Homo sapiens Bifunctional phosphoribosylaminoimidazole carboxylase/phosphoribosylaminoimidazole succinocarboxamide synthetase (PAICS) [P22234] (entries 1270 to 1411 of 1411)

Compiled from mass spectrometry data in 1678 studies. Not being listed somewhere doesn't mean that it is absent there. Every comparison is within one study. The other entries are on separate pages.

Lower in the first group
- human MDA-MB-231 breast cancer cells; palbociclib (7 days) vs DMSO, in serum-containing medium: 1.3-fold (n=2)
- human MHH-ES-1 Ewing sarcoma cells with doxycycline-inducible EWSR1-FLI1 shRNA; doxycycline-induced EWSR1-FLI1 knockdown vs untreated: 1.5-fold (n=3)
- human iPSC-derived patterned motor neurons; differentiation time point 10 vs time point 1: 2.3-fold (n=2)
- neural progenitor cells differentiated from human induced pluripotent stem cells vs human induced pluripotent stem cells; neural progenitor cells vs pluripotent stem cells: 1.8-fold (n=6)
- human PaTu-8902 pancreatic cancer cells; 5 uM brequinar (24 h) vs DMSO: 1.4-fold (n=3)
- human PaTu-8902 pancreatic cancer cells; 500 nM brequinar (7 days) vs DMSO: 1.5-fold (n=3)
- human PaTu-8902 pancreatic cancer cells; 5 uM brequinar (7 days) vs DMSO: 1.5-fold (n=3)
- single human PC3 prostate cancer cells; cisplatin-induced drug-resistant cells vs parental: 2-fold (n=72)
- human erythrocytes isolated from peripheral blood vs human circulating reticulocytes isolated from peripheral blood; erythrocytes vs circulating reticulocytes: 2.1-fold (n=4)
- human RPTEC/TERT1 renal proximal tubular epithelial cells; FLCN knockout vs FLCN wild-type: 1.7-fold (n=3)
- human SH-SY5Y neuroblastoma cells; retinoic acid (7 days) vs vehicle: 2-fold (n=3)
- human SH-SY5Y neuroblastoma cells; differentiated vs undifferentiated, wild type: 2.4-fold (n=3)
- human SH-SY5Y neuroblastoma cells; FT671 vs DMSO, undifferentiated: 1.5-fold (n=3)
- human SH-SY5Y neuroblastoma cells; retinoic acid in 10% FBS for 6 days vs undifferentiated: 1.8-fold (n=3)
- human SH-SY5Y neuroblastoma cells; retinoic acid then retinoic acid plus TPA in 10% FBS for 6 days vs undifferentiated: 1.8-fold (n=3)
- patient-derived SU-DIPGXIII diffuse midline glioma cells; FB23-2 (8 µM, 24 h) vs DMSO: 1.6-fold (n=3)
- human SUM159 breast cancer cells; MZ1-resistant vs parental: 2.1-fold (n=4)
- human SW620 colorectal cancer cells; oxaliplatin vs untreated, both with scramble siRNA: 2-fold (n=3)
- human SW620 colorectal cancer cells; oxaliplatin vs untreated, both with OGT knockdown: 2.6-fold (n=3)
- PMA-differentiated human THP-1 macrophages vs human THP-1 cells; PMA-differentiated M0 macrophages vs undifferentiated THP-1 monocytes: 3-fold (n=3)
- human U251 glioblastoma cells under continuous temozolomide treatment; temozolomide for 6 days vs untreated: 1.7-fold (n=5)
- extracellular vesicles from human U266 multiple myeloma cells vs extracellular vesicles from human MM.1s multiple myeloma cells; U266 EVs vs MM.1s EVs: 2.4-fold (n=3)
- human WaGa Merkel cell carcinoma cells; TA shRNA knockdown vs no knockdown, both with doxycycline for 9 days: 2.3-fold (n=3)
- human WaGa Merkel cell carcinoma cells; TA shRNA knockdown vs wild type (10 days): 1.9-fold (n=3)

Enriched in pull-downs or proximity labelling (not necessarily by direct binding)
- streptavidin pull-downs from human 16HBE bronchial epithelial cells; CAR-BirA BioID vs control construct: 12-fold (n=4)
- immunoprecipitates from human 59M ovarian cancer cells; anti-PP4C vs IgG, control shRNA: 210-fold (n=3)
- RNA pull-downs from human A549 lung cancer cell lysates; LncPTEN1 RNA pull-down vs control pull-down: 3.1-fold (n=3)
- PhastID proximity-labeling streptavidin pull-downs from human A549 cells; KRAS G12C PhastID pull-down vs no-bait control: quantified only in KRAS G12C bait (n=3)
- human cerebrospinal fluid peptides in the flow-through of mixed-mode anion exchange glycopeptide enrichment; nanoparticle set A enrichment vs no nanoparticles: 11-fold (n=2)
- human cerebrospinal fluid peptides in the flow-through of mixed-mode anion exchange glycopeptide enrichment; nanoparticle set B enrichment vs no nanoparticles: 8.7-fold (n=2)
- co-immunoprecipitates from transfected human cells; IL-12alpha co-IP vs empty vector, both UV-irradiated: 2.5-fold (n=3)
- streptavidin pull-downs of biotinylated proteins from human HAP1 cells; TurboID-PARP7 pull-down vs parental cells without TurboID: 7.2-fold (n=3)
- anti-FLAG pull-downs from human HAP1 cells; HDAC1-FLAG pull-down vs control pull-down: 7.8-fold (n=3)
- streptavidin pull-downs of biotinylated proteins from human HEK293 Flp-In T-REx cells carrying BirA*-FLAG-HDLBP; BirA*-FLAG-HDLBP induced (doxycycline) vs uninduced, both with biotin: quantified only in HDLBP BioID (n=2)
- streptavidin pull-downs of biotinylated proteins from human HEK293 cells expressing BioID2 fusions; nsp1-BioID2 pull-down vs BioID2-HA control pull-down: 9.5-fold (n=2)
- streptavidin pull-downs of biotinylated proteins from human HEK293 Flp-In T-REx cells expressing FLAG-TurboID constructs; RNPS1 C-terminal deletion-TurboID vs NLS-TurboID control: 2.5-fold (n=4)
- streptavidin pull-downs of biotinylated proteins from human HEK293 Flp-In T-REx cells expressing FLAG-TurboID constructs; RNPS1 RRM-TurboID vs NLS-TurboID control: 2.4-fold (n=4)
- anti-FLAG pull-downs from human HEK293 cells transfected with FLAG-tagged constructs; FLAG-POLR3B R103H pull-down vs empty FLAG vector, 11 h: quantified only in R103H 11 h (n=3)
- streptavidin pull-downs of probe-labeled proteins from HEK293 cell lysate; 10 µM P4:30 probe vs DMSO without probe: 2.4-fold (n=4, technical repeats)
- streptavidin pull-downs of biotinylated proteins from human Flp-In T-REx HEK293 cells; TurboID-SCAPER pull-down vs untagged cells, both with combretastatin A4: quantified only in SCAPER CA4 (n=2)
- streptavidin pull-downs of APEX-ABCC4 proximity labeling in ABCC4-knockout HEK293 cells; APEX-ABCC4 vs knockout cells without APEX construct, DMSO-treated: quantified only in ABCC4 DMSO (n=2)
- anti-FLAG pull-downs of mitochondria from human HEK293 Flp-In T-REx cells; FLAG-TOM20 pull-down vs control pull-down: 2.3-fold (n=4)
- human 293T cells expressing APEX2 alone or APEX2-tagged ER exit site components; APEX2-SEC12 vs APEX2 alone, in parental cells: 3.5-fold (n=4)
- human 293T cells expressing APEX2 alone or APEX2-tagged ER exit site components; APEX2-SEC13 vs APEX2 alone, in parental cells: 3.5-fold (n=4)
- human 293T cells expressing APEX2 alone or APEX2-tagged ER exit site components; APEX2-SEC23B vs APEX2 alone, in parental cells: 2.7-fold (n=4)
- human 293T cells expressing APEX2 alone or APEX2-tagged ER exit site components; APEX2-SEC24A vs APEX2 alone, in parental cells: 3.5-fold (n=4); this study has 8 more such comparisons
- anti-FLAG pull-downs from human HEK293T cells transfected with FLAG-tagged YARS1 vs anti-FLAG pull-downs from human HEK293T cells transfected with FLAG tag only; FLAG-YARS1 pull-down vs FLAG tag alone: quantified only in FLAG-YARS1 (n=3)
- anti-HA pull-downs from human HEK293T cells; HA-NS1 (F103/M106, G184) pull-down vs untransfected control: 4.3-fold (n=4)
- anti-FLAG pull-downs from human HEK293T cells co-expressing Tri1 residues 1-128-Strep; FLAG-TRAF7 WD40 pull-down vs empty FLAG vector, with Tri1 1-128-Strep co-expressed: 4.8-fold (n=3)
- Strep-Tactin pull-downs from human HEK293T cells; AKAP2 pull-down vs empty vector pull-down: 3.2-fold (n=3)
- anti-GFP pull-downs from human HEK293T cells transfected with GFP constructs; BBS4-GFP pull-down vs GFP alone: 2.7-fold (n=4)
- anti-GFP pull-downs from human HEK293T cells transfected with GFP constructs; BBS6-GFP pull-down vs GFP alone: 6.1-fold (n=4)
- WEL028 probe streptavidin pull-downs from human HL-60 cells differentiated towards macrophages with PMA (16 nM, 48 h); WEL028 (1 µM, 48 h) probe pull-down vs DMSO vehicle, FES S700C knock-in: quantified only in S700C WEL028 (n=3)
- affinity purifications from immortalized normal human astrocytes; CCDC88A-ALK pull-down vs empty vector pull-down: 2.2-fold (n=3)
- streptavidin pull-downs from K562 cell lysate; MMH2-Biotin probe pull-down vs DMSO: 4.1-fold (n=4)
- streptavidin pull-downs from human NB4 promyelocytic leukemia cells differentiated with ATRA for 7 days; BirA-KINDLIN3 vs wild type, both with biotin: 64-fold (n=3)
- streptavidin pull-downs from human NB4 promyelocytic leukemia cells differentiated with ATRA for 7 days; BirA-KINDLIN3 vs wild type, both without added biotin: 12-fold (n=3)
- streptavidin pull-downs from patient-derived glioblastoma culture U3017MG; surface-biotinylated capture vs control capture, hypoxia: 18-fold (n=3)
- KMT2A-rearranged B-cell precursor acute lymphoblastic leukemia patient-derived xenograft cells isolated from spleens of NSG mice; surface biotinylation pull-down vs non-biotinylated control: quantified only in Biotinylated (n=11)
- anti-immunoprecipitates from human U2OS cells; anti-ZNF768 antibody pull-down vs anti-Pes1 control antibody pull-down: quantified only in U2OS ZNF768 IP (n=3)
- streptavidin pull-downs from human U87MG glioma cells; endocytosed biotinylated capture vs control capture, normoxia: 11-fold (n=3)
- streptavidin pull-downs from human U87MG glioma cells; endocytosed biotinylated capture vs control capture, hypoxia: 2.8-fold (n=3)

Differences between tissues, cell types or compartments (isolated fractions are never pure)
- Homo sapiens; embryonal carcinoma cells vs foreskin fibroblasts: 2.7-fold higher (n=3)
- extracellular vesicles isolated by density gradient from postmortem brain tissue of individuals with Alzheimer's disease; density fraction 4 (endo-lysosomal-enriched EVs) vs fraction 1 (plasma membrane-enriched EVs): 1.9-fold lower (n=8)
- archival FFPE triple-negative breast cancer tissue, laser-microdissected cellular neighborhoods; immune-enriched vs tumor-enriched cellular neighborhood: 1.6-fold lower (n=4)
- Homo sapiens cardiac progenitor cells extracellular vesicles; P2 subpopulation vs unfractionated bulk sEVs: 1.6-fold lower (n=4)
- Homo sapiens CD4+ T cells; nucleus vs cytosol, resting cells: 4.6-fold lower (n=3)
- Homo sapiens CD4+ T cells; membrane/organelle fraction vs cytosol, resting cells: 3.6-fold lower (n=3)
- cortical brain tissue of healthy adult humans; isolated cerebral vessels vs bulk cortical tissue: 9.2-fold lower (n=4)
- microdissected layers of human developing neocortex; cortical plate vs ventricular zone: 3.1-fold lower (n=4, technical repeats)
- Homo sapiens cultured cells; nucleus vs cytoplasm in mock-infected cells: 5.5-fold lower (n=4)
- conditioned medium of human DiFi colorectal cancer cells; exomeres vs extracellular vesicle pellet, 2D culture: 2.8-fold higher (n=3)
- conditioned medium of human DiFi colorectal cancer cells; exomeres vs extracellular vesicle pellet, 3D culture: 2.6-fold higher (n=3)
- conditioned medium of human DiFi colorectal cancer cells grown in a 3D hollow-fiber bioreactor; non-vesicular fraction vs small EVs: 3.1-fold lower (n=4)
- formalin-fixed paraffin-embedded mid-gestation human fetal brain tissue (14-16 gestational weeks); dorsal subventricular zone vs cerebral cortex: 3.3-fold higher (n=6)
- Homo sapiens; embryonic stem cells vs foreskin fibroblasts: 3.6-fold higher (n=3)
- laser-microdissected epithelial cells from human fallopian tube lesions and high-grade serous carcinoma; FOXJ1-positive vs FOXJ1-negative epithelium: 1.6-fold lower (n=25)
- Homo sapiens; fibroblasts vs embryonic stem cells: 3.7-fold lower (n=3)
- laser-capture microdissected formalin-fixed lung tissue from humans; fibroblastic foci vs IPF alveoli: 2.6-fold higher (n=12)
- Homo sapiens; fibroblasts vs iPSCs: 2.6-fold lower (n=3)
- Homo sapiens; foreskin fibroblasts vs H9 embryonic stem cells: 1.9-fold lower (n=3)
- Homo sapiens; foreskin fibroblasts vs HS980 embryonic stem cells: 2.1-fold lower (n=3)
- Homo sapiens foreskin fibroblasts; nuclear vs cytoplasmic fraction, mock-infected: 8.6-fold lower (n=3)
- Homo sapiens plasma membrane; HBMEC/ciB vs hCMEC/D3 plasma membrane: 1.9-fold higher (n=3)
- Homo sapiens; immortalized HCMEC/D3 cells vs primary HBMVEC: 1.7-fold higher (n=3)
- Homo sapiens HEK293F cells; nuclear fraction vs cytoplasmic fraction: 9.2-fold lower (n=4)
- Homo sapiens; HLE cells vs PH5CH hepatocytes: 2.1-fold higher (n=3)
- Homo sapiens; Huh-7 Lunet hepatoma cells vs HEK293 cells: 2-fold lower (n=4)
- Homo sapiens; HUVECs vs iPSCs: 3.2-fold lower (n=3)
- extracellular vesicles from human MDA-MB-231 breast cancer cells; MoVes vs small EVs: 2.1-fold higher (n=3)
- human neural stem cells; nucleus vs whole cell input: 3.3-fold lower (n=4)
- human neural stem cells; nucleus vs cytosol: 4.2-fold lower (n=4)
- Homo sapiens; hSYN1::dTomato+ neurons vs SOX2::EGFP+ progenitors at day 40: 1.8-fold lower (n=3)
- Homo sapiens; hSYN1::dTomato+ neurons vs SOX2::EGFP+ progenitors at day 60: 1.6-fold lower (n=3)
- Homo sapiens; hSYN1::dTomato+ neurons vs SOX2::EGFP+ progenitors at day 90: 1.6-fold lower (n=3)
- Homo sapiens; hSYN1::dTomato+ neurons vs SOX2::EGFP+ progenitors at day 120: 1.6-fold lower (n=3)
- Homo sapiens; ductal organoids vs exocrine tissue: 3.7-fold higher (n=2)
- Homo sapiens; RKO cells vs iPSCs: 1.6-fold lower (n=3)
- Homo sapiens; SCC-25 cells vs HSC-6 cells: 1.7-fold lower (n=3)
- human SW480 colorectal cancer cells; small extracellular vesicles vs cell lysate: 1.6-fold lower (n=3)
- Homo sapiens trophectoderm stem cells; extruded nanovesicles vs whole cell lysate: 33-fold lower (n=5)
- laser-microdissected formalin-fixed post-mortem human brain tissue; white matter vs cortex in control brain: 2.1-fold higher (n=3)

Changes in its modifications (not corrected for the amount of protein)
- K17 acetylation (P22234): human HAP1 cells; HDAC3 knockout with catalytically inactive HDAC3 vs wild type: 1.4-fold lower (n=3)
- K261 acetylation (P22234): human HAP1 cells; HDAC3 knockout with catalytically inactive HDAC3 vs wild type: 1.5-fold lower (n=3)
- K414 acetylation (P22234): human HAP1 cells; HDAC3 knockout with catalytically inactive HDAC3 vs wild type: 1.4-fold lower (n=3)
- S107 phosphorylation (P22234): human BL-2 Burkitt lymphoma cells; 30 min anti-IgM stimulation vs unstimulated, both with DMSO solvent: 1.3-fold higher (n=2)
- S107 phosphorylation (P22234): human NCI-H358 lung cancer cells; MRTX1257 (72 h) vs DMSO: 1.3-fold lower (n=4)
- S107 phosphorylation (P22234): human OVCAR5 ovarian cancer cells; cisplatin for 24 h vs untreated, V5 control cells: quantified only in V5 untreated (n=4)
- S107 phosphorylation (P22234): human RPE-1 retinal pigment epithelial cells; DYRK1A(WT)-SFB overexpression vs parental: 1.3-fold lower (n=4)
- S107 phosphorylation (P22234): human RPE-1 retinal pigment epithelial cells; kinase-dead DYRK1A(K188R)-SFB vs wild-type DYRK1A-SFB overexpression: 1.4-fold higher (n=4)
- S27 phosphorylation (P22234): human 5637 bladder cancer cells; hypoxia and glucose deprivation vs normoxia and glucose-replete: 4.8-fold lower (n=3)
- S27 phosphorylation (P22234): human BL-2 Burkitt lymphoma cells; 30 min anti-IgM stimulation vs unstimulated, both with DMSO solvent: 1.9-fold lower (n=2)
- S27 phosphorylation (P22234): FACS-sorted erythroid cells from in vitro differentiation of human CD34+ hematopoietic stem and progenitor cells; orthochromatic stage vs polychromatophilic stage: 2.2-fold lower (n=4)
- S27 phosphorylation (P22234): human HCT116 cells; Salmonella infection (30 min) vs uninfected: 1.9-fold lower (n=3)
- S27 phosphorylation (P22234): human HCT116 cells; Salmonella infection (2 h) vs uninfected: 2.7-fold lower (n=3)
- S27 phosphorylation (P22234): human Jurkat T cells; activation for 15 min vs unstimulated: 1.5-fold lower (n=3)
- S27 phosphorylation (P22234): human Jurkat T cells; activation for 6 h vs unstimulated: 2.4-fold lower (n=3)
- S27 phosphorylation (P22234): human MIA PaCa-2 pancreatic cancer cells; MRTX1257 (24 h) vs DMSO: 1.8-fold lower (n=4)
- S27 phosphorylation (P22234): human OE19 oesophageal adenocarcinoma cells; lapatinib (24 h) vs DMSO: 2-fold higher (n=3)
- S27 phosphorylation (P22234): human OVCAR5 ovarian cancer cells; cisplatin for 24 h vs untreated, V5 control cells: 2.2-fold lower (n=4)
- S27 phosphorylation (P22234): human OVCAR5 ovarian cancer cells; cisplatin for 24 h vs untreated, V5-CT45 cells: 2.5-fold lower (n=4)
- S27 phosphorylation (P22234): human PANC-1 pancreatic carcinoma cells; vvDD-IL2 vaccinia virus infection vs mock: 2.5-fold lower (n=4)
- S27 phosphorylation (P22234): human retinal pigment epithelial cells; USP7 inhibitor (2 h) vs untreated: 1.5-fold higher (n=3)
- S27 phosphorylation (P22234): human retinal pigment epithelial cells; USP7 inhibitor (4 h) vs untreated: 1.5-fold higher (n=2)
- S27 phosphorylation (P22234): human RPE1 epithelial cells; DYRK1B-SFB overexpression (doxycycline, 36 h) vs DYRK1B control line: 4-fold lower (n=2)
- S27 phosphorylation (P22234): human RPE-1 retinal pigment epithelial cells; DYRK1A(WT)-SFB overexpression vs parental: 2.3-fold lower (n=4)
- S27 phosphorylation (P22234): human RPE-1 retinal pigment epithelial cells; kinase-dead DYRK1A(K188R)-SFB vs wild-type DYRK1A-SFB overexpression: 3.3-fold higher (n=4)
- S27 phosphorylation (P22234): human pluripotent stem cells differentiating into cerebral organoids; 4 days vs 0 min of differentiation: 1.4-fold lower (n=4)
- S27 phosphorylation (P22234): human pluripotent stem cells differentiating into cerebral organoids; 8 days vs 0 min of differentiation: 1.8-fold lower (n=4)
- S27 phosphorylation (P22234): human SW-480 colorectal adenocarcinoma cells; LB-100 (4 µM, 12 h) vs untreated: 3.6-fold higher (n=4)
- S27 phosphorylation (P22234): human SW837 colorectal cancer cells; MRTX1257 (24 h) vs DMSO: 1.4-fold lower (n=4)
- S27 phosphorylation (P22234): human SW837 colorectal cancer cells; MRTX1257 (72 h) vs DMSO: 3.7-fold lower (n=4)
- S27 phosphorylation (P22234): human U251 glioblastoma cells; 10 µM ALGERNON (72 h) vs untreated: 2.4-fold higher (n=4)
- S274 phosphorylation (P22234): human BT-474 cells; 10% serum (10 min) vs untreated: 2.1-fold lower (n=4)
- S276 phosphorylation (P22234): human cardiac myocytes (HCM) in culture; 10% serum (10 min) vs untreated: 4.1-fold lower (n=4)
- S276 phosphorylation (P22234): human ML-1 cells; 10% serum (10 min) vs untreated: 19-fold lower (n=4)
- T238 phosphorylation (P22234): human retinal pigment epithelial cells; USP7 inhibitor (2 h) vs untreated: 1.5-fold higher (n=3)
- T238 phosphorylation (P22234): human retinal pigment epithelial cells; USP7 inhibitor (4 h) vs untreated: 1.8-fold higher (n=2)
- T238 phosphorylation (P22234): human SW-480 colorectal adenocarcinoma cells; LB-100 (4 µM, 12 h) vs untreated: 2.2-fold higher (n=4)
- T3 phosphorylation (P22234): human PANC-1 pancreatic carcinoma cells; vvDD-IL2 vaccinia virus infection vs mock: 1.7-fold higher (n=4)
- Y22 tyrosine phosphorylation (P22234): human DOHH2 B-cell lymphoma cells; CSK inhibitor (15 min) vs DMSO: 1.5-fold lower (n=3)
- Y22 tyrosine phosphorylation (P22234): human DOHH2 B-cell lymphoma cells; CSK inhibitor (120 min) vs DMSO: 3.5-fold lower (n=3)